## hmg-5 (HMG box-containing protein 5) in Caenorhabditis elegans [Q94234]

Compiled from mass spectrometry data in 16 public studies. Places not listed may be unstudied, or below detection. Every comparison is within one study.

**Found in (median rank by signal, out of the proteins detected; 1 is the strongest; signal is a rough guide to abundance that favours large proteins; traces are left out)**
gonad — no. 280 of 2500 (1 study)
young adult — no. 1600 of 5200 (2 studies)
whole organism — no. 1500 of 4100 (4 studies, 920 to 2800)
whole animal — no. 1700 of 5000 (3 studies, 1300 to 2400)
whole body — no. 2000 of 5200 (4 studies, 830 to 3300)
L4 larva — no. 2400 of 6000 (1 study)

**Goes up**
single whole adult Caenorhabditis elegans worms; adult day 10 vs adult day 1: 1.6x (n=10)
single whole adult Caenorhabditis elegans worms; adult day 10 vs adult day 5: quantified only in Day 10 (n=10)
whole adult C. elegans worms; day 5 vs day 1 of adulthood, wild type: 1.7x (n=4)
whole adult C. elegans worms; daf-2(e1370) vs wild type, both at day 15 of adulthood: 1.9x (n=4)
whole adult Caenorhabditis elegans worms fed E. coli HT115; tif-1A RNAi vs control RNAi at adult day 12: 1.6x (n=5)

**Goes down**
single whole aged Caenorhabditis elegans worms; mobility class C vs mobility class B: 1.9x (n=10)

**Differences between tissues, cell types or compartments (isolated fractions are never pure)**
Caenorhabditis elegans; gonad vs intestine, tissue pooled from five worms: 120x higher (n=4)